# Dmel\CG4658 RE10231p, Drosophila melanogaster

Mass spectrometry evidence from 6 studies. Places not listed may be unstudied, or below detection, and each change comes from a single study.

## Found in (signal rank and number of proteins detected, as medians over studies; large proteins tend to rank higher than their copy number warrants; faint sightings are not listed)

prepupa  rank 3100 of 6900 (1 study)
head  rank 2800 of 5300 (3 studies, 2600 to 3100)
larva  rank 2900 of 5100 (2 studies, 2500 to 3200)
testis  rank 3900 of 5700 (1 study)